== SM 34:1;O4 ==

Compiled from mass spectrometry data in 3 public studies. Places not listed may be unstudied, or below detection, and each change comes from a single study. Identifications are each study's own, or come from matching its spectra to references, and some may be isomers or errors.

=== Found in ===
  aortic valve (Homo sapiens) [1 study]
  U2OS cells (Homo sapiens) [1 study]
  cultured cells (Mycoplasma mycoides) [1 study]

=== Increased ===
  tricuspid aortic valve tissue from female patients with fibro-calcific aortic valve disease | calcific vs mildly diseased section | 4.1× (n=6)
  tricuspid aortic valve tissue from male patients with fibro-calcific aortic valve disease | calcific vs mildly diseased section | 2.2× (n=8)
  bicuspid aortic valve tissue from female patients with fibro-calcific aortic valve disease | calcific vs mildly diseased section | 3.2× (n=4)
  bicuspid aortic valve tissue from male patients with fibro-calcific aortic valve disease | calcific vs mildly diseased section | 2.4× (n=4)